# Sterols and oxysterols in pooled human reference plasma (NIST SRM 1950)

This reference plasma was pooled from 100 adults aged 40 to 50 of both sexes and is distributed as a common standard for metabolite measurements. Sterols were measured by liquid chromatography–mass spectrometry. Besides cholesterol, these include its biosynthetic precursors, sterols from plants in the diet, and oxidised cholesterol derivatives (oxysterols).

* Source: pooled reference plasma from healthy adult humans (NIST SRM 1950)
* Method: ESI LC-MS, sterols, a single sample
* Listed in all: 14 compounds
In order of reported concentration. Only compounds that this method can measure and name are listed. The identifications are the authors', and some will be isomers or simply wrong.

* Cholesterol
* Campesterol
* Sitosterol
* Lathosterol
* 7-Dehydrocholesterol
* Desmosterol
* 27-Hydroxycholesterol
* Lanosterol
* 7alpha-Hydroxycholesterol
* 7-Ketocholesterol
* Cholestenone
* 4beta-Hydroxycholesterol
* 24S-Hydroxycholesterol
* 25-Hydroxycholesterol

Cholesterol accounts for nearly all of the sterol content. Campesterol and sitosterol come from plant foods. Lathosterol, desmosterol and lanosterol are intermediates of cholesterol synthesis and are often used as markers of the body's own production.